Rattus norvegicus Brpf3 (Bromodomain and PHD finger containing, 3)

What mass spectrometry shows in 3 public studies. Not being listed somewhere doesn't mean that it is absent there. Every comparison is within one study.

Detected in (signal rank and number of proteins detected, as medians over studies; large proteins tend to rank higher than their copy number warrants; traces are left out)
* heart primordium; #5000 of 7200 (1 study)

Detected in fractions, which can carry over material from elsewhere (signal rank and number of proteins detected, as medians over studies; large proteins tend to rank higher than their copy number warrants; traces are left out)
* INS-1E cells, nucleus; #2800 of 9300 (1 study)

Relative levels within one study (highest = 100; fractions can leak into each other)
* fractions of INS-1E cells: nucleus 100, whole 11, membranes 10

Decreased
* thapsigargin 200 nM (16 h) vs untreated — rat INS-1E insulinoma cells — 1.5-fold (n=2)
* thapsigargin 200 nM (24 h) vs untreated — rat INS-1E insulinoma cells — 1.6-fold (n=2)

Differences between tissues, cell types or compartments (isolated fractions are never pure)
* nucleus vs total lysate — Rattus norvegicus INS-1E cells — 9.1-fold higher (n=3)